CTP

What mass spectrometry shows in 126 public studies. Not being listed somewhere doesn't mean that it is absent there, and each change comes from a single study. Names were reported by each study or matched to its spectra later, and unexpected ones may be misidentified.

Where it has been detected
• infected red blood cells (Plasmodium falciparum with Homo sapiens) — 12 studies
• K562 cells (Homo sapiens) — 6 studies
• liver (Mus musculus) — 5 studies
• gastrocnemius muscle (Mus musculus) — 4 studies
• kidney (Mus musculus) — 3 studies
• lung (Mus musculus) — 3 studies
• bone marrow-derived macrophages (Mus musculus) — 3 studies
• larva (Danio rerio) — 2 studies
• cultured cells (Enterococcus faecalis) — 2 studies
• cultured cells (Escherichia coli) — 2 studies
• U2OS cells (Homo sapiens) — 2 studies
• A375 cells (Homo sapiens) — 2 studies
• HEK293 cells (Homo sapiens) — 2 studies
• SEM cells (Homo sapiens) — 2 studies
• MDA-MB-231 cells (Homo sapiens) — 2 studies
• liver (Rattus norvegicus) — 2 studies
• whole animal (Caenorhabditis elegans) — 1 study
• L1 larva (Caenorhabditis elegans) — 1 study
• liver (Danio rerio) — 1 study
• pancreas (Homo sapiens) — 1 study
• liver (Homo sapiens) — 1 study
• iPSC-derived neurons (Homo sapiens) — 1 study
• MCF-7 cells (Homo sapiens) — 1 study
• fibroblasts (Homo sapiens) — 1 study
• NCI/ADR-RES cells (Homo sapiens) — 1 study
• HT-1080 cells (Homo sapiens) — 1 study
• HaCaT cells (Homo sapiens) — 1 study
• HK-2 cells (Homo sapiens) — 1 study
• 786-O cells (Homo sapiens) — 1 study
• 786-M1A cells (Homo sapiens) — 1 study
• 786-M2A cells (Homo sapiens) — 1 study
• MOLM-13 cells (Homo sapiens) — 1 study
• neutrophils (Homo sapiens) — 1 study
• UOK262 cells (Homo sapiens) — 1 study
• amniotic fluid (Homo sapiens) — 1 study
• ICC21 cells (Homo sapiens) — 1 study
• prostate tumor xenograft (Homo sapiens with Mus musculus) — 1 study
• cerebrospinal fluid (Homo sapiens) — 1 study
• blood serum (Homo sapiens) — 1 study
• multiple myeloma cells (Homo sapiens) — 1 study
• xenograft tumor (Homo sapiens with Mus musculus) — 1 study
• cortical organoids (Homo sapiens) — 1 study
• glioblastoma cells (Homo sapiens) — 1 study
• JHOC-5 cells (Homo sapiens) — 1 study
• pulmonary artery smooth muscle cells (Homo sapiens) — 1 study
• lymphoblastoid cells (Homo sapiens) — 1 study
• iPSC-derived cardiomyocytes (Homo sapiens) — 1 study
• MIA PaCa-2 cells (Homo sapiens) — 1 study
• CAR-T cells (Homo sapiens) — 1 study
• CAL-51 cells (Homo sapiens) — 1 study
• A375-VR cells (Homo sapiens) — 1 study
• IMR-90 cells (Homo sapiens) — 1 study
• A549 cells (Homo sapiens) — 1 study
• H1299 cells (Homo sapiens) — 1 study
• HEK293T cells (Homo sapiens) — 1 study
• cerebral cortex (Homo sapiens) — 1 study
• lymphoblastoid cell lines (Homo sapiens) — 1 study
• neural progenitor cells (Homo sapiens) — 1 study
• iPSC-derived forebrain neurons (Homo sapiens) — 1 study
• iPSC-derived forebrain excitatory neurons (Homo sapiens) — 1 study
• 143B cells (Homo sapiens) — 1 study
• 143B cells (Homo sapiens with Saccharomyces cerevisiae) — 1 study
• NALM-6 cells (Homo sapiens) — 1 study
• REH cells (Homo sapiens) — 1 study
• PC-3 cells (Homo sapiens) — 1 study
• MDS-L cells (Homo sapiens) — 1 study
• SEM cells from CNS (Homo sapiens) — 1 study
• glioma stem cells (Homo sapiens) — 1 study
• tumor interstitial fluid (Mus musculus) — 1 study
• C2C12 myoblasts (Mus musculus) — 1 study
• heart (Mus musculus) — 1 study
• skeletal muscle (Mus musculus) — 1 study
• podocytes (Mus musculus) — 1 study
• CD4+ T cells (Mus musculus) — 1 study
• stress erythroid progenitors (Mus musculus) — 1 study
• skeletal muscle (tibialis anterior) (Mus musculus) — 1 study
• skeletal muscle (upper arm) (Mus musculus) — 1 study
• 4T1 cells (Mus musculus) — 1 study
• hematopoietic stem and progenitor cells (Mus musculus) — 1 study
• kidney epithelial cells (Mus musculus) — 1 study
• cerebral cortex (Mus musculus) — 1 study
• tumor-associated myeloid cells (Mus musculus) — 1 study
• eye organoids (Mus musculus) — 1 study
• choroid plexus (Mus musculus) — 1 study
• peripheral blood mononuclear cells (Mus musculus) — 1 study
• spleen macrophages (Mus musculus) — 1 study
• liver macrophages (Mus musculus) — 1 study
• KPC FC1245 cells (Mus musculus) — 1 study
• Panc02 cells (Mus musculus) — 1 study
• fetal brain (Mus musculus) — 1 study
• fetal heart (Mus musculus) — 1 study
• placenta (Mus musculus) — 1 study
• HY19636 cells (Mus musculus) — 1 study
• MEL cells (Mus musculus) — 1 study
• erythroid progenitor cells (Mus musculus) — 1 study
• cecum (Mus musculus) — 1 study
• CD8 CAR-T cells (Mus musculus) — 1 study
• quadriceps muscle (Mus musculus) — 1 study
• spleen (Mus musculus) — 1 study
• thymus (Mus musculus) — 1 study
• bladder (Mus musculus) — 1 study
• pancreas (Mus musculus) — 1 study
• microglia (Mus musculus) — 1 study
• Pfa1 cells (Mus musculus) — 1 study
• extensor digitorum longus muscle (Mus musculus) — 1 study
• soleus muscle (Mus musculus) — 1 study
• lung tumor-derived cell lines (Mus musculus) — 1 study
• 3T3-L1 cells (Mus musculus) — 1 study
• astrocytes (Mus musculus) — 1 study
• small intestine (Mus musculus) — 1 study
• small cell lung cancer cells (Mus musculus) — 1 study
• T cells (Mus musculus) — 1 study
• CD8+ T cells (Mus musculus) — 1 study
• cortex (Mus musculus) — 1 study
• hippocampus (Mus musculus) — 1 study
• skeletal muscle (Oryctolagus cuniculus) — 1 study
• infected red blood cells (Plasmodium falciparum) — 1 study
• cultured cells (Porphyromonas gingivalis) — 1 study
• gastrocnemius muscle (Rattus norvegicus) — 1 study
• heart (Rattus norvegicus) — 1 study
• white adipose tissue (Rattus norvegicus) — 1 study
• right atrium (Rattus norvegicus) — 1 study
• cultured cells (Saccharomyces cerevisiae) — 1 study
• cultured cells (Salmonella enterica) — 1 study
• cultured cells (Trypanosoma brucei brucei) — 1 study

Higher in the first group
• primary astrocytes cultured from brains of postnatal day 1 mice; TNF-alpha and IL-1alpha (24 h) vs vehicle, in Ent2 knockout: 1.7× (n=6)
• Saccharomyces cerevisiae cells grown in synthetic complete medium; GSH1 deletion vs wild type: 2.1× (n=5)
• gastrocnemius muscle of 11-week-old male C57BL/6J mice; 7 days hindlimb immobilization vs control: 2× (n=4)
• magnetically enriched Plasmodium falciparum 3D7-infected human red blood cells in culture; MMV019721 (10x IC50, 2.5 h) vs untreated: 1.7× (n=6)
• magnetically enriched Plasmodium falciparum 3D7-infected human red blood cells in culture; MMV084978 (10x IC50, 2.5 h) vs untreated: 2.1× (n=6)
• purified 3D7 Plasmodium falciparum-infected human red blood cells; halofuginone (10x IC50, 2.5 h) vs no drug: 1.7× (n=3)
• purified 3D7 Plasmodium falciparum-infected human red blood cells; TCMDC-124553 (10x IC50, 2.5 h) vs no drug: 1.6× (n=3)
• liver of adult female BALB/c mice; 4T1 breast cancer (14 days) vs sham, in wild type: 2.3× (n=5)
• liver of adult female BALB/c mice; 4T1 breast cancer (14 days) vs sham, in Nnmt knockout: 3.1× (n=5)
• lungs of adult female C3H/HeN mice; hyperoxia (>95% O2) vs room air, saline-treated: 3.2× (n=3)
• human NALM6 leukemia cells; BCS plus copper chloride vs BCS alone: 4.9× (n=3)
• right atrial tissue of ex vivo Langendorff-perfused rat hearts; 25 min ischemia with 30 min reperfusion vs non-ischemic control: 3.5× (n=3)
• human SEM leukemia cells; BCS with CuCl2 rescue vs BCS alone: 6.6× (n=3)
• human SEM leukemia cells overexpressing AOX vs human SEM leukemia cells expressing RFP; AOX overexpression vs RFP, both treated with 50 uM BCS: 2.1× (n=3)
• human SEM leukemia cells; pyruvate and uridine supplementation vs none, both with 50 uM BCS: 2.1× (n=3)
• human SEM leukemia cells; pyruvate and uridine vs vehicle: 1.6× (n=3)
• human SEM leukemia cells; BCS with inosine and uridine vs BCS alone: 2.5× (n=3)
• human SEM leukemia cells; inosine and uridine vs vehicle: 1.6× (n=3)
• human U2OS osteosarcoma cells with AP20187-dimerizable PERK; AP20187 24 h vs vehicle, wild-type ATF4: 1.6× (n=3)

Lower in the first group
• human 143B osteosarcoma cells; antimycin and myxothiazol (24 h) vs ethanol vehicle, in wild-type cells: 11× (n=3)
• mouse 3T3-L1 cells; MDI differentiation day 8 vs undifferentiated: 3.4× (n=3)
• mouse 3T3-L1 cells; day 7 of differentiation vs day 0, control siRNA: 1.6× (n=3)
• human A375 melanoma cells; vemurafenib-resistant vs parental: 2.7× (n=4)
• bone marrow-derived macrophages from mice, cultured with L929-conditioned medium; LPS priming and ATP stimulation vs untreated: 2.5× (n=4)
• activated splenic naive CD8+ T cells from male C57BL/6J mice, cultured with anti-CD3, anti-CD28 and IL-2 for 24 h; G6pd knockout vs G6pd control: 63× (n=3)
• activated splenic CD8+ T cells from mice, cultured 24 h with anti-CD3, anti-CD28 and IL-2; Pgd knockout vs Pgd flox/flox control: 2.9× (n=3)
• cultured bloodstream-form Trypanosoma brucei brucei strain 427 cells; MIPS15 (1 µM, 5 h) vs DMSO: 2.6× (n=4)
• lineage-depleted erythroid progenitor cells from E14.5 mouse fetal liver, expanded in culture; SHIN1 (48 h) vs vehicle: 1.9× (n=3)
• heart of male C57BL/6NCrl mice; 24-month-old vs 3-month-old: 3× (n=7)
• MACS-purified trophozoite-stage Plasmodium falciparum-infected red blood cells from culture; atovaquone (10x IC50, 2.5 h) vs untreated: 1.9× (n=3)
• MACS-purified trophozoite-stage Plasmodium falciparum-infected red blood cells from culture; CK-2-68 (10x IC50, 2.5 h) vs untreated: 1.8× (n=3)
• MACS-purified trophozoite-stage Plasmodium falciparum 3D7-infected human red blood cells; atovaquone (10x IC50, 2.5 h) vs untreated: 1.6× (n=3)
• magnetically purified Plasmodium falciparum 3D7-infected red blood cells; atovaquone (10x IC50, 2.5 h) vs no drug: 1.8× (n=3)
• human JHOC5 ovarian cancer cells with doxycycline-inducible FDX2 knockout; FDX2 loss (doxycycline withdrawal for 5 days) vs FDX2 expressed (with doxycycline): 2.1× (n=4)
• human K562 cells cultured in RPMI; 100 nM folic acid vs 2,000 nM folic acid (6 days): 1.7× (n=4)
• human K562 cells; inosine vs vehicle, in 100 nM folic acid: 1.7× (n=3)
• human K562 cells; SHIN1 (1.25 uM, 48 h) vs vehicle, both in 2000 nM folic acid: 1.6× (n=3)
• human K562 cells; 100 nM folic acid for 8 days vs 2,000 nM folic acid: 1.9× (n=3)
• Fh1 floxed mouse kidney epithelial cells expressing Cas9; Fh1 knockout vs Fh1 floxed, both with Cas9 only: 2.3× (n=3)
• Fh1 floxed mouse kidney epithelial cells expressing Cas9; Fh1 knockout vs Fh1 floxed, both with Cas9 only: 2.2× (n=3)
• whole 5 dpf zebrafish larvae (pools of 10); CID661578 (10 µM, 24 h) vs DMSO: 1.6× (n=6)
• human MDA-MB-231 breast cancer cells; fluid shear stress (10 pulses) vs unsheared suspension control: 3.1× (n=4)
• mouse erythroleukemia (MEL) cells; inosine vs vehicle, both in 2,000 nM folic acid: 2.7× (n=3)
• mouse erythroleukemia (MEL) cells; inosine vs vehicle, both in 100 nM folic acid: 2.1× (n=3)
• mouse erythroleukemia (MEL) cells; AICAR (500 nM) vs vehicle, both in 2000 nM folic acid: 2× (n=3)
• human NALM6 leukemia cells; BCS vs vehicle: 8.3× (n=3)
• human NALM6 leukemia cells; BCS vs vehicle: 4.5× (n=3)
• human NALM6 B-cell acute lymphoblastic leukemia cells; BCS copper chelation (6-8 days) vs vehicle: 4.3× (n=3)
• human NCI/ADR-RES cancer cells; MITOx30 (25 µM, 12 h) vs vehicle: 1.9× (n=4)
• differentiated mouse podocyte cell line cells; Tug1 knockdown vs pLKO control: 1.6× (n=3)
• human SEM leukemia cells; BCS vs vehicle: 6.1× (n=3)
• human SEM leukemia cells expressing RFP; 50 uM BCS for 14 days vs vehicle, in RFP-expressing cells: 2.5× (n=3)
• human SEM leukemia cells; BCS vs vehicle: 1.7× (n=3)
• human SEM B-ALL leukemia cells; I3IN002 vs DMSO: 3.3× (n=3)
• human SEM leukemia cells; BCS vs vehicle: 1.8× (n=3)
• small cell lung cancer cells derived from Rb1/Trp53 floxed (RP) mouse tumours; ASCL1-high neuroendocrine floaters vs ASCL1-low non-neuroendocrine stickers: 2.3× (n=10)
• whole Caenorhabditis elegans worms; fasting for 4 hours vs fed ad libitum: 3.6× (n=3)